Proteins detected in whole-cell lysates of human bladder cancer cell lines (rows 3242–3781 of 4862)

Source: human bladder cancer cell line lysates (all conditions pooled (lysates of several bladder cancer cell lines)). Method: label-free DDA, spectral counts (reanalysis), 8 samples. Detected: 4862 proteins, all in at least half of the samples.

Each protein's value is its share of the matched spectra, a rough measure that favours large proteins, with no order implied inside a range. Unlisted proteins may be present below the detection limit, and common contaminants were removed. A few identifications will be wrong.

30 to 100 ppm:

| Gene | Protein name |
| --- | --- |
| ABCB10 | ATP-binding cassette sub-family B member 10, mitochondrial |
| ACSS1 | Acetyl-coenzyme A synthetase 2-like, mitochondrial |
| ADA | Adenosine deaminase |
| ADGRG6 | Adhesion G-protein coupled receptor G6 |
| AFG2B | ATPase family gene 2 protein homolog B |
| AGPAT1 | 1-acyl-sn-glycerol-3-phosphate acyltransferase alpha |
| AIG1 | Androgen-induced gene 1 protein |
| AKAP1 | A-kinase anchor protein 1, mitochondrial |
| ALAD | Delta-aminolevulinic acid dehydratase |
| ALG6 | Dolichyl pyrophosphate Man9GlcNAc2 alpha-1,3-glucosyltransferase |
| ALG9 | Alpha-1,2-mannosyltransferase ALG9 |
| ANAPC4 | Anaphase-promoting complex subunit 4 |
| ANP32E | Acidic leucine-rich nuclear phosphoprotein 32 family member E |
| AP1S1 | AP-1 complex subunit sigma-1A |
| APOBEC3C | DNA dC->dU-editing enzyme APOBEC-3C |
| ARHGAP12 | Rho GTPase-activating protein 12 |
| ARHGAP29 | Rho GTPase-activating protein 29 |
| ARHGEF12 | Rho guanine nucleotide exchange factor 12 |
| ARHGEF28 | Rho guanine nucleotide exchange factor 28 |
| ARID1B | AT-rich interactive domain-containing protein 1B |
| ARID2 | AT-rich interactive domain-containing protein 2 |
| ARPC5L | Actin-related protein 2/3 complex subunit 5-like protein |
| ARRB1 | Beta-arrestin-1 |
| ASCC2 | Activating signal cointegrator 1 complex subunit 2 |
| ATE1 | Arginyl-tRNA--protein transferase 1 |
| ATG16L1 | Autophagy-related protein 16-1 |
| ATP5F1D | ATP synthase F(1) complex subunit delta, mitochondrial |
| ATPAF1 | ATP synthase mitochondrial F1 complex assembly factor 1 |
| B3GLCT | Beta-1,3-glucosyltransferase |
| BCAR1 | Breast cancer anti-estrogen resistance protein 1 |
| BET1L | BET1-like protein |
| BID | BH3-interacting domain death agonist |
| BLTP2 | Bridge-like lipid transfer protein family member 2 |
| BOD1L1 | Biorientation of chromosomes in cell division protein 1-like 1 |
| BUD23 | 18S rRNA (guanine-N(7))-methyltransferase |
| C11orf98 | Uncharacterized protein C11orf98 |
| CAMK2D | Calcium/calmodulin-dependent protein kinase type II subunit delta |
| CAPN5 | Calpain-5 |
| CASP3 | Caspase-3 |
| CASP8 | Caspase-8 |
| CBL | E3 ubiquitin-protein ligase CBL |
| CBS | Cystathionine beta-synthase |
| CC2D1B | Coiled-coil and C2 domain-containing protein 1B |
| CCDC137 | Coiled-coil domain-containing protein 137 |
| CCN1 | CCN family member 1 |
| CCNH | Cyclin-H |
| CCNK | Cyclin-K |
| CCNT1 | Cyclin-T1 |
| CD40 | Tumor necrosis factor receptor superfamily member 5 |
| CDC123 | Translation initiation factor eIF2 assembly protein |
| CDC42EP1 | Cdc42 effector protein 1 |
| CDK12 | Cyclin-dependent kinase 12 |
| CDK6 | Cyclin-dependent kinase 6 |
| CENPF | Centromere protein F |
| CENPV | Centromere protein V |
| CEP131 | Centrosomal protein of 131 kDa |
| CERT1 | Ceramide transfer protein |
| CFAP298 | Cilia- and flagella-associated protein 298 |
| CHAF1A | Chromatin assembly factor 1 subunit A |
| CHCHD2 | Coiled-coil-helix-coiled-coil-helix domain-containing protein 2 |
| CHD1L | Chromodomain-helicase-DNA-binding protein 1-like |
| CHMP1A | Charged multivesicular body protein 1a |
| CHMP2A | Charged multivesicular body protein 2a |
| CHMP6 | Charged multivesicular body protein 6 |
| CIAO1 | Probable cytosolic iron-sulfur protein assembly protein CIAO1 |
| CLCN7 | H(+)/Cl(-) exchange transporter 7 |
| CNOT10 | CCR4-NOT transcription complex subunit 10 |
| COL4A2 | Collagen alpha-2(IV) chain |
| COMMD2 | COMM domain-containing protein 2 |
| COMMD4 | COMM domain-containing protein 4 |
| COMTD1 | Catechol O-methyltransferase domain-containing protein 1 |
| COQ5 | 2-methoxy-6-polyprenyl-1,4-benzoquinol methylase, mitochondrial |
| COQ8B | Atypical kinase COQ8B, mitochondrial |
| CPNE2 | Copine-2 |
| CPSF4 | Cleavage and polyadenylation specificity factor subunit 4 |
| CSNK1D | Casein kinase I isoform delta |
| CSTF2T | Cleavage stimulation factor subunit 2 tau variant |
| CTSL | Procathepsin L |
| CUSTOS | Protein CUSTOS |
| CWC22 | Pre-mRNA-splicing factor CWC22 homolog |
| CYBA | Cytochrome b-245 light chain |
| DAGLB | Diacylglycerol lipase-beta |
| DAXX | Death domain-associated protein 6 |
| DBI | Acyl-CoA-binding protein |
| DCAF8 | DDB1- and CUL4-associated factor 8 |
| DCAKD | Dephospho-CoA kinase domain-containing protein |
| DCTN3 | Dynactin subunit 3 |
| DCUN1D1 | DCN1-like protein 1 |
| DDX10 | Probable ATP-dependent RNA helicase DDX10 |
| DDX31 | ATP-dependent DNA helicase DDX31 |
| DECR2 | Peroxisomal 2,4-dienoyl-CoA reductase [(3E)-enoyl-CoA-producing] |
| DERA | Deoxyribose-phosphate aldolase |
| DERL2 | Derlin-2 |
| DIAPH3 | Protein diaphanous homolog 3 |
| DIS3L | DIS3-like exonuclease 1 |
| DNAAF10 | Dynein axonemal assembly factor 10 |
| DUSP12 | Dual specificity protein phosphatase 12 |
| EAPP | E2F-associated phosphoprotein |
| EED | Polycomb protein EED |
| EHBP1L1 | EH domain-binding protein 1-like protein 1 |
| EHMT1 | Histone-lysine N-methyltransferase EHMT1 |
| ELMO2 | Engulfment and cell motility protein 2 |
| EMC4 | ER membrane protein complex subunit 4 |
| EML2 | Echinoderm microtubule-associated protein-like 2 |
| EML3 | Echinoderm microtubule-associated protein-like 3 |
| ENG | Endoglin |
| EOGT | EGF domain-specific O-linked N-acetylglucosamine transferase |
| EPS15 | Epidermal growth factor receptor substrate 15 |
| ERCC2 | General transcription and DNA repair factor IIH helicase subunit XPD |
| ERF | ETS domain-containing transcription factor ERF |
| ERH | Enhancer of rudimentary homolog |
| ERI1 | 3'-5' exoribonuclease 1 |
| ESPL1 | Separin |
| ETV6 | Transcription factor ETV6 |
| EXD2 | Exonuclease 3'-5' domain-containing protein 2 |
| EXOSC3 | Exosome complex component RRP40 |
| EXOSC5 | Exosome complex component RRP46 |
| EXT2 | Exostosin-2 |
| FAM114A1 | Protein NOXP20 |
| FAM20B | Glycosaminoglycan xylosylkinase |
| FANCD2 | Fanconi anemia group D2 protein |
| FASTKD1 | FAST kinase domain-containing protein 1, mitochondrial |
| FBXO22 | F-box only protein 22 |
| FKBP15 | FK506-binding protein 15 |
| FMNL1 | Formin-like protein 1 |
| FNBP1L | Formin-binding protein 1-like |
| FNTA | Protein farnesyltransferase/geranylgeranyltransferase type-1 subunit alpha |
| FOXK2 | Forkhead box protein K2 |
| FSD1 | Fibronectin type III and SPRY domain-containing protein 1 |
| FUNDC2 | FUN14 domain-containing protein 2 |
| GHDC | GH3 domain-containing protein |
| GINS1 | DNA replication complex GINS protein PSF1 |
| GLIPR1 | Glioma pathogenesis-related protein 1 |
| GLIPR2 | Golgi-associated plant pathogenesis-related protein 1 |
| GMPPB | Mannose-1-phosphate guanylyltransferase catalytic subunit beta |
| GNAI1 | Guanine nucleotide-binding protein G(i) subunit alpha-1 |
| GNG5 | Guanine nucleotide-binding protein G(I)/G(S)/G(O) subunit gamma-5 |
| GNL3L | Guanine nucleotide-binding protein-like 3-like protein |
| GORASP1 | Golgi reassembly-stacking protein 1 |
| GORASP2 | Golgi reassembly-stacking protein 2 |
| GPAT3 | Glycerol-3-phosphate acyltransferase 3 |
| GPATCH8 | G patch domain-containing protein 8 |
| GPN1 | GPN-loop GTPase 1 |
| GPRC5A | Retinoic acid-induced protein 3 |
| GPX4 | Phospholipid hydroperoxide glutathione peroxidase GPX4 |
| GTF2E1 | General transcription factor IIE subunit 1 |
| GTF3C2 | General transcription factor 3C polypeptide 2 |
| HAPLN1 | Hyaluronan and proteoglycan link protein 1 |
| HDAC7 | Histone deacetylase 7 |
| HDHD2 | Haloacid dehalogenase-like hydrolase domain-containing protein 2 |
| HEXIM1 | Protein HEXIM1 |
| HINT3 | Adenosine 5'-monophosphoramidase HINT3 |
| HIP1 | Huntingtin-interacting protein 1 |
| HMCES | Abasic site processing protein HMCES |
| HMGA1 | High mobility group protein HMG-I/HMG-Y |
| HSF1 | Heat shock factor protein 1 |
| IBA57 | Iron-sulfur cluster assembly factor IBA57, mitochondrial |
| IFIT2 | Interferon-induced protein with tetratricopeptide repeats 2 |
| IGFBP7 | Insulin-like growth factor-binding protein 7 |
| IL13RA2 | Interleukin-13 receptor subunit alpha-2 |
| INCENP | Inner centromere protein |
| INPP5K | Inositol polyphosphate 5-phosphatase K |
| INTS2 | Integrator complex subunit 2 |
| INTS4 | Integrator complex subunit 4 |
| IRF2BP1 | Interferon regulatory factor 2-binding protein 1 |
| IRF3 | Interferon regulatory factor 3 |
| ISOC2 | Isochorismatase domain-containing protein 2 |
| ITSN1 | Intersectin-1 |
| JPT1 | Jupiter microtubule associated homolog 1 |
| KIAA0319L | Dyslexia-associated protein KIAA0319-like protein |
| KLC2 | Kinesin light chain 2 |
| KNOP1 | Lysine-rich nucleolar protein 1 |
| LANCL2 | LanC-like protein 2 |
| LARP7 | La-related protein 7 |
| LDAH | Lipid droplet-associated hydrolase |
| LENG8 | Leukocyte receptor cluster member 8 |
| LMBRD2 | G-protein coupled receptor-associated protein LMBRD2 |
| LPCAT4 | Lysophospholipid acyltransferase LPCAT4 |
| LRRC8C | Volume-regulated anion channel subunit LRRC8C |
| LRWD1 | Leucine-rich repeat and WD repeat-containing protein 1 |
| LSM12 | Protein LSM12 |
| LSM7 | U6 snRNA-associated Sm-like protein LSm7 |
| LTV1 | Protein LTV1 homolog |
| LYRM4 | LYR motif-containing protein 4 |
| MAP4K5 | Mitogen-activated protein kinase kinase kinase kinase 5 |
| MAP7D1 | MAP7 domain-containing protein 1 |
| MARCHF6 | E3 ubiquitin-protein ligase MARCHF6 |
| MCUR1 | Mitochondrial calcium uniporter regulator 1 |
| ME3 | NADP-dependent malic enzyme, mitochondrial |
| MED23 | Mediator of RNA polymerase II transcription subunit 23 |
| MICAL3 | [F-actin]-monooxygenase MICAL3 |
| MIGA1 | Mitoguardin 1 |
| MIOS | GATOR2 complex protein MIOS |
| MLF2 | Myeloid leukemia factor 2 |
| MLH1 | DNA mismatch repair protein Mlh1 |
| MPDU1 | Mannose-P-dolichol utilization defect 1 protein |
| MPI | Mannose-6-phosphate isomerase |
| MPP1 | 55 kDa erythrocyte membrane protein |
| MRPL27 | Large ribosomal subunit protein bL27m |
| MRPL33 | Large ribosomal subunit protein bL33m |
| MRPS14 | Small ribosomal subunit protein uS14m |
| MSRA | Mitochondrial peptide methionine sulfoxide reductase |
| MT-CO1 | Cytochrome c oxidase subunit 1 |
| MT-ND1 | NADH-ubiquinone oxidoreductase chain 1 |
| MT-ND2 | NADH-ubiquinone oxidoreductase chain 2 |
| MTERF3 | Transcription termination factor 3, mitochondrial |
| MTHFS | 5-formyltetrahydrofolate cyclo-ligase |
| MUL1 | Mitochondrial ubiquitin ligase activator of NFKB 1 |
| MYO1D | Unconventional myosin-Id |
| NAA16 | N-alpha-acetyltransferase 16, NatA auxiliary subunit |
| NACC1 | Nucleus accumbens-associated protein 1 |
| NADSYN1 | Glutamine-dependent NAD(+) synthetase |
| NCBP3 | Nuclear cap-binding protein subunit 3 |
| NDUFB11 | NADH dehydrogenase [ubiquinone] 1 beta subcomplex subunit 11, mitochondrial |
| NDUFV3 | NADH dehydrogenase [ubiquinone] flavoprotein 3, mitochondrial |
| NEDD1 | Protein NEDD1 |
| NF2 | Merlin |
| NFKB1 | Nuclear factor NF-kappa-B p105 subunit |
| NFYC | Nuclear transcription factor Y subunit gamma |
| NHLRC2 | NHL repeat-containing protein 2 |
| NME7 | Nucleoside diphosphate kinase homolog 7 |
| NMI | N-myc-interactor |
| NR2F2 | COUP transcription factor 2 |
| NSUN4 | 5-cytosine rRNA methyltransferase NSUN4 |
| NUDT2 | Bis(5'-nucleosyl)-tetraphosphatase [asymmetrical] |
| NUDT8 | Mitochondrial coenzyme A diphosphatase NUDT8 |
| NUDT9 | ADP-ribose pyrophosphatase, mitochondrial |
| ORMDL2 | ORM1-like protein 2 |
| OSBPL10 | Oxysterol-binding protein-related protein 10 |
| OTULIN | Ubiquitin thioesterase otulin |
| OXSM | 3-oxoacyl-[acyl-carrier-protein] synthase, mitochondrial |
| PARD3 | Partitioning defective 3 homolog |
| PAWR | PRKC apoptosis WT1 regulator protein |
| PBRM1 | Protein polybromo-1 |
| PCLAF | PCNA-associated factor |
| PCYT2 | Ethanolamine-phosphate cytidylyltransferase |
| PDCD6 | Programmed cell death protein 6 |
| PEA15 | Astrocytic phosphoprotein PEA-15 |
| PEX13 | Peroxisomal membrane protein PEX13 |
| PHKA1 | Phosphorylase b kinase regulatory subunit alpha, skeletal muscle isoform |
| PHLDB1 | Pleckstrin homology-like domain family B member 1 |
| PI4KA | Phosphatidylinositol 4-kinase alpha |
| PIEZO1 | Piezo-type mechanosensitive ion channel component 1 |
| PIGU | GPI-anchor transamidase component PIGU |
| PIN1 | Peptidyl-prolyl cis-trans isomerase NIMA-interacting 1 |
| PIP4P1 | Type 1 phosphatidylinositol 4,5-bisphosphate 4-phosphatase |
| PITPNA | Phosphatidylinositol transfer protein alpha isoform |
| PKP4 | Plakophilin-4 |
| PLCH1 | 1-phosphatidylinositol 4,5-bisphosphate phosphodiesterase eta-1 |
| PLEKHG3 | Pleckstrin homology domain-containing family G member 3 |
| PNKP | Bifunctional polynucleotide phosphatase/kinase |
| POLG | DNA polymerase subunit gamma-1 |
| POLR1D | DNA-directed RNA polymerases I and III subunit RPAC2 |
| POLR2C | DNA-directed RNA polymerase II subunit RPB3 |
| POLR2G | DNA-directed RNA polymerase II subunit RPB7 |
| POLR3A | DNA-directed RNA polymerase III subunit RPC1 |
| PPP1R10 | Serine/threonine-protein phosphatase 1 regulatory subunit 10 |
| PPP4R3A | Serine/threonine-protein phosphatase 4 regulatory subunit 3A |
| PRKRA | Interferon-inducible double-stranded RNA-dependent protein kinase activator A |
| PRRC2B | Protein PRRC2B |
| PTBP3 | Polypyrimidine tract-binding protein 3 |
| PTCD1 | Pentatricopeptide repeat-containing protein 1, mitochondrial |
| PTMS | Parathymosin |
| PTPN12 | Tyrosine-protein phosphatase non-receptor type 12 |
| PTPN2 | Tyrosine-protein phosphatase non-receptor type 2 |
| PURB | Transcriptional regulator protein Pur-beta |
| QDPR | Dihydropteridine reductase |
| QRSL1 | Glutamyl-tRNA(Gln) amidotransferase subunit A, mitochondrial |
| RAB24 | Ras-related protein Rab-24 |
| RAB2B | Ras-related protein Rab-2B |
| RAB34 | Ras-related protein Rab-34 |
| RAB3B | Ras-related protein Rab-3B |
| RAB4A | Ras-related protein Rab-4A |
| RAB9A | Ras-related protein Rab-9A |
| RAP1A | Ras-related protein Rap-1A |
| RASA3 | Ras GTPase-activating protein 3 |
| RBBP5 | Retinoblastoma-binding protein 5 |
| RBM19 | Probable RNA-binding protein 19 |
| RBM26 | RNA-binding protein 26 |
| RBM6 | RNA-binding protein 6 |
| RCOR3 | REST corepressor 3 |
| REEP4 | Receptor expression-enhancing protein 4 |
| RER1 | Protein RER1 |
| RGS10 | Regulator of G-protein signaling 10 |
| RIN1 | Ras and Rab interactor 1 |
| RIPK1 | Receptor-interacting serine/threonine-protein kinase 1 |
| RNF31 | E3 ubiquitin-protein ligase RNF31 |
| RNPS1 | RNA-binding protein with serine-rich domain 1 |
| RPAP3 | RNA polymerase II-associated protein 3 |
| RPL22L1 | Ribosomal protein eL22-like |
| RRAGA | Ras-related GTP-binding protein A |
| RRAGC | Ras-related GTP-binding protein C |
| S100A6 | Protein S100-A6 |
| SCRN2 | Secernin-2 |
| SDAD1 | Protein SDA1 homolog |
| SDE2 | Splicing regulator SDE2 |
| SEC14L1 | SEC14-like protein 1 |
| SELENOS | Selenoprotein S |
| SERPINB8 | Serpin B8 |
| SFT2D3 | Vesicle transport protein SFT2C |
| SH3BP4 | SH3 domain-binding protein 4 |
| SH3GLB2 | Endophilin-B2 |
| SIPA1L3 | Signal-induced proliferation-associated 1-like protein 3 |
| SIRPA | Tyrosine-protein phosphatase non-receptor type substrate 1 |
| SLC19A1 | Reduced folate transporter |
| SLC20A2 | Sodium-dependent phosphate transporter 2 |
| SLC30A1 | Proton-coupled zinc antiporter SLC30A1 |
| SLC35F6 | Solute carrier family 35 member F6 |
| SLC7A6 | Y+L amino acid transporter 2 |
| SMAD2 | Mothers against decapentaplegic homolog 2 |
| SMARCA2 | SWI/SNF-related matrix-associated actin-dependent regulator of chromatin subfamily A member 2 |
| SMARCAD1 | SWI/SNF-related matrix-associated actin-dependent regulator of chromatin subfamily A containing DEAD/H box 1 |
| SMARCAL1 | SWI/SNF-related matrix-associated actin-dependent regulator of chromatin subfamily A-like protein 1 |
| SMG1 | Serine/threonine-protein kinase SMG1 |
| SMTN | Smoothelin |
| SNRPE | Small nuclear ribonucleoprotein E |
| SNX15 | Sorting nexin-15 |
| SNX7 | Sorting nexin-7 |
| SON | Protein SON |
| SPAG1 | Sperm-associated antigen 1 |
| SPG7 | Mitochondrial inner membrane m-AAA protease component paraplegin |
| SREK1 | Splicing regulatory glutamine/lysine-rich protein 1 |
| SRGAP2 | SLIT-ROBO Rho GTPase-activating protein 2 |
| SRPK2 | SRSF protein kinase 2 |
| SRSF11 | Serine/arginine-rich splicing factor 11 |
| SRXN1 | Sulfiredoxin-1 |
| SSU72 | RNA polymerase II subunit A C-terminal domain phosphatase SSU72 |
| ST7 | Suppressor of tumorigenicity 7 protein |
| STING1 | Stimulator of interferon genes protein |
| STK3 | Serine/threonine-protein kinase 3 |
| SUGP1 | SURP and G-patch domain-containing protein 1 |
| TASOR | Protein TASOR |
| TBC1D10B | TBC1 domain family member 10B |
| TBC1D23 | TBC1 domain family member 23 |
| TBC1D4 | TBC1 domain family member 4 |
| TCEAL3 | Transcription elongation factor A protein-like 3 |
| TDRKH | Tudor and KH domain-containing protein |
| TEFM | Transcription elongation factor, mitochondrial |
| TEX2 | Testis-expressed protein 2 |
| TFCP2 | Alpha-globin transcription factor CP2 |
| THADA | tRNA (32-2'-O)-methyltransferase regulator THADA |
| THOC3 | THO complex subunit 3 |
| TIA1 | Cytotoxic granule associated RNA binding protein TIA1 |
| TMA7 | Translation machinery-associated protein 7 |
| TMED1 | Transmembrane emp24 domain-containing protein 1 |
| TMED3 | Transmembrane emp24 domain-containing protein 3 |
| TMEM11 | Transmembrane protein 11, mitochondrial |
| TMEM120A | Transmembrane protein 120A |
| TMEM181 | Transmembrane protein 181 |
| TMEM230 | Transmembrane protein 230 |
| TMUB2 | Transmembrane and ubiquitin-like domain-containing protein 2 |
| TRA2B | Transformer-2 protein homolog beta |
| TRAPPC2L | Trafficking protein particle complex subunit 2-like protein |
| TRAPPC3 | Trafficking protein particle complex subunit 3 |
| TRIM16 | Tripartite motif-containing protein 16 |
| TRIM21 | E3 ubiquitin-protein ligase TRIM21 |
| TRIT1 | tRNA dimethylallyltransferase |
| TRMT11 | tRNA (guanine(10)-N(2))-methyltransferase TRMT11 |
| TRMU | Mitochondrial tRNA-specific 2-thiouridylase 1 |
| TSPO | Translocator protein |
| TTC38 | Tetratricopeptide repeat protein 38 |
| TTI1 | TELO2-interacting protein 1 homolog |
| TUBGCP4 | Gamma-tubulin complex component 4 |
| TXNDC15 | Thioredoxin domain-containing protein 15 |
| UBE2A | Ubiquitin-conjugating enzyme E2 A |
| UBE2J1 | Ubiquitin-conjugating enzyme E2 J1 |
| UBXN6 | UBX domain-containing protein 6 |
| UBXN7 | UBX domain-containing protein 7 |
| UCKL1 | Uridine-cytidine kinase-like 1 |
| UFM1 | Ubiquitin-fold modifier 1 |
| UPF3B | Regulator of nonsense transcripts 3B |
| URGCP | Up-regulator of cell proliferation |
| USP47 | Ubiquitin carboxyl-terminal hydrolase 47 |
| USP48 | Ubiquitin carboxyl-terminal hydrolase 48 |
| USP8 | Ubiquitin carboxyl-terminal hydrolase 8 |
| UTP15 | U3 small nucleolar RNA-associated protein 15 homolog |
| UTP25 | U3 small nucleolar RNA-associated protein 25 homolog |
| VAMP8 | Vesicle-associated membrane protein 8 |
| VIRMA | Protein virilizer homolog |
| VKORC1 | Vitamin K epoxide reductase complex subunit 1 |
| VPS16 | Vacuolar protein sorting-associated protein 16 homolog |
| VPS26B | Vacuolar protein sorting-associated protein 26B |
| VPS36 | Vacuolar protein-sorting-associated protein 36 |
| VPS53 | Vacuolar protein sorting-associated protein 53 homolog |
| VTI1B | Vesicle transport through interaction with t-SNAREs homolog 1B |
| WARS2 | Tryptophan--tRNA ligase, mitochondrial |
| WASH2P | WAS protein family homolog 2 |
| WASHC5 | WASH complex subunit 5 |
| WDR44 | WD repeat-containing protein 44 |
| WDR76 | WD repeat-containing protein 76 |
| WRNIP1 | ATPase WRNIP1 |
| XPO6 | Exportin-6 |
| XRCC1 | DNA repair protein XRCC1 |
| YIPF4 | Protein YIPF4 |
| ZFAND1 | AN1-type zinc finger protein 1 |
| ZFYVE16 | Zinc finger FYVE domain-containing protein 16 |
| ZNF574 | Zinc finger protein 574 |
| ZNF800 | Zinc finger protein 800 |
| ZPR1 | Zinc finger protein ZPR1 |

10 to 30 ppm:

| Symbol | Protein |
| --- | --- |
| ABHD17B | Alpha/beta hydrolase domain-containing protein 17B |
| ABHD6 | Monoacylglycerol lipase ABHD6 |
| ABLIM1 | Actin-binding LIM protein 1 |
| ADI1 | Acireductone dioxygenase |
| ARFIP2 | Arfaptin-2 |
| ARL2 | ADP-ribosylation factor-like protein 2 |
| ARRB2 | Beta-arrestin-2 |
| ASL | Argininosuccinate lyase |
| ATM | Serine-protein kinase ATM |
| ATRX | Transcriptional regulator ATRX |
| AURKA | Aurora kinase A |
| B4GAT1 | Beta-1,4-glucuronyltransferase 1 |
| C2orf49 | Ashwin |
| CASP4 | Caspase-4 |
| CCDC186 | Coiled-coil domain-containing protein 186 |
| CD2BP2 | CD2 antigen cytoplasmic tail-binding protein 2 |
| CDC45 | Cell division control protein 45 homolog |
| CDK5RAP1 | Mitochondrial tRNA methylthiotransferase CDK5RAP1 |
| CHEK1 | Serine/threonine-protein kinase Chk1 |
| CHTF18 | Chromosome transmission fidelity protein 18 homolog |
| CNNM3 | Metal transporter CNNM3 |
| CNOT2 | CCR4-NOT transcription complex subunit 2 |
| COPE | Coatomer subunit epsilon |
| COX7B | Cytochrome c oxidase subunit 7B, mitochondrial |
| CREB1 | Cyclic AMP-responsive element-binding protein 1 |
| CTCF | Transcriptional repressor CTCF |
| DAPK3 | Death-associated protein kinase 3 |
| DCAF7 | DDB1- and CUL4-associated factor 7 |
| DCP1A | mRNA-decapping enzyme 1A |
| DNASE1L1 | Deoxyribonuclease-1-like 1 |
| DNASE2 | Deoxyribonuclease-2-alpha |
| DPH1 | 2-(3-amino-3-carboxypropyl)histidine synthase subunit 1 |
| DPH5 | Diphthine methyl ester synthase |
| DPM3 | Dolichol-phosphate mannosyltransferase subunit 3 |
| ELP4 | Elongator complex protein 4 |
| EXOC6 | Exocyst complex component 6 |
| FAM210A | Protein FAM210A |
| FAM234A | Protein FAM234A |
| FAS | Tumor necrosis factor receptor superfamily member 6 |
| FPGS | Folylpolyglutamate synthase, mitochondrial |
| FRG1 | Protein FRG1 |
| GINS4 | DNA replication complex GINS protein SLD5 |
| GLE1 | mRNA export factor GLE1 |
| GNB4 | Guanine nucleotide-binding protein subunit beta-4 |
| GOLPH3L | Golgi phosphoprotein 3-like |
| GPX1 | Glutathione peroxidase 1 |
| GSDMD | Gasdermin-D |
| GTF2E2 | Transcription initiation factor IIE subunit beta |
| HABP4 | Intracellular hyaluronan-binding protein 4 |
| HFE | Hereditary hemochromatosis protein |
| IGF1R | Insulin-like growth factor 1 receptor |
| IKBKG | NF-kappa-B essential modulator |
| INPPL1 | Phosphatidylinositol 3,4,5-trisphosphate 5-phosphatase 2 |
| IRAK1 | Interleukin-1 receptor-associated kinase 1 |
| ITCH | E3 ubiquitin-protein ligase Itchy homolog |
| KIF3A | Kinesin-like protein KIF3A |
| L1CAM | Neural cell adhesion molecule L1 |
| LETMD1 | LETM1 domain-containing protein 1 |
| LRP8 | Low-density lipoprotein receptor-related protein 8 |
| LRSAM1 | E3 ubiquitin-protein ligase LRSAM1 |
| MAGEB2 | Melanoma-associated antigen B2 |
| MAP3K7 | Mitogen-activated protein kinase kinase kinase 7 |
| MED19 | Mediator of RNA polymerase II transcription subunit 19 |
| METAP1D | Methionine aminopeptidase 1D, mitochondrial |
| MEX3D | RNA-binding protein MEX3D |
| MINK1 | Misshapen-like kinase 1 |
| MLST8 | Target of rapamycin complex subunit LST8 |
| MOB4 | MOB-like protein phocein |
| MRPS33 | Small ribosomal subunit protein mS33 |
| MSRB3 | Methionine-R-sulfoxide reductase B3 |
| MTFP1 | Mitochondrial fission process protein 1 |
| NECAP2 | Adaptin ear-binding coat-associated protein 2 |
| NUBP2 | Cytosolic Fe-S cluster assembly factor NUBP2 |
| NUBPL | Iron-sulfur cluster transfer protein NUBPL |
| OCLN | Occludin |
| OPA3 | Optic atrophy 3 protein |
| PAAF1 | Proteasomal ATPase-associated factor 1 |
| PACS1 | Phosphofurin acidic cluster sorting protein 1 |
| PAK1 | Serine/threonine-protein kinase PAK 1 |
| PANK2 | Pantothenate kinase 2, mitochondrial |
| PATL1 | Protein PAT1 homolog 1 |
| PCYOX1L | Prenylcysteine oxidase 1-like |
| PHC2 | Polyhomeotic-like protein 2 |
| PIMREG | Protein PIMREG |
| PITPNM1 | Membrane-associated phosphatidylinositol transfer protein 1 |
| PLAUR | Urokinase plasminogen activator surface receptor |
| PLEK2 | Pleckstrin-2 |
| PLK1 | Serine/threonine-protein kinase PLK1 |
| PRCP | Lysosomal Pro-X carboxypeptidase |
| PTPMT1 | Phosphatidylglycerophosphatase and protein-tyrosine phosphatase 1 |
| RAB31 | Ras-related protein Rab-31 |
| RAB8B | Ras-related protein Rab-8B |
| RABGAP1 | Rab GTPase-activating protein 1 |
| RABIF | Guanine nucleotide exchange factor MSS4 |
| RAMAC | RNA guanine-N7 methyltransferase activating subunit |
| RAP2C | Ras-related protein Rap-2c |
| RAPGEF6 | Rap guanine nucleotide exchange factor 6 |
| RBM42 | RNA-binding protein 42 |
| RDH10 | Retinol dehydrogenase 10 |
| RLIG1 | RNA ligase 1 |
| RNF2 | E3 ubiquitin-protein ligase RING2 |
| ROCK1 | Rho-associated protein kinase 1 |
| RPP25L | Ribonuclease P protein subunit p25-like protein |
| SAMD4B | Protein Smaug homolog 2 |
| SCYL2 | SCY1-like protein 2 |
| SEC11C | Signal peptidase complex catalytic subunit SEC11C |
| SFXN4 | Sideroflexin-4 |
| SLC1A4 | Neutral amino acid transporter A |
| SLC25A17 | Peroxisomal membrane protein PMP34 |
| SLC25A19 | Mitochondrial thiamine pyrophosphate carrier |
| SLC25A4 | ADP/ATP translocase 1 |
| SLC27A1 | Long-chain fatty acid transport protein 1 |
| SMURF2 | E3 ubiquitin-protein ligase SMURF2 |
| SNRPGP15 | Putative small nuclear ribonucleoprotein G-like protein 15 |
| SORBS3 | Vinexin |
| SRFBP1 | Serum response factor-binding protein 1 |
| STRBP | Spermatid perinuclear RNA-binding protein |
| SYNE1 | Nesprin-1 |
| SYVN1 | E3 ubiquitin-protein ligase synoviolin |
| TAOK1 | Serine/threonine-protein kinase TAO1 |
| TBC1D2 | TBC1 domain family member 2A |
| TBK1 | Serine/threonine-protein kinase TBK1 |
| TEX30 | Testis-expressed protein 30 |
| THUMPD3 | tRNA (guanine(6)-N(2))-methyltransferase THUMP3 |
| TKFC | Triokinase/FMN cyclase |
| TOP3B | DNA topoisomerase 3-beta-1 |
| TRAPPC5 | Trafficking protein particle complex subunit 5 |
| TRIOBP | TRIO and F-actin-binding protein |
| TRMT5 | tRNA (guanine(37)-N(1))-methyltransferase |
| TSSC4 | U5 small nuclear ribonucleoprotein TSSC4 |
| TUT7 | Terminal uridylyltransferase 7 |
| UBE2L6 | Ubiquitin/ISG15-conjugating enzyme E2 L6 |
| UBTF | Nucleolar transcription factor 1 |
| VEZF1 | Vascular endothelial zinc finger 1 |
| VEZT | Vezatin |
| WBP4 | WW domain-binding protein 4 |
| XIAP | E3 ubiquitin-protein ligase XIAP |
| ZC3H13 | Zinc finger CCCH domain-containing protein 13 |
| ZC3H7A | Zinc finger CCCH domain-containing protein 7A |
| ZDHHC5 | Palmitoyltransferase ZDHHC5 |
| ZNF512B | Zinc finger protein 512B |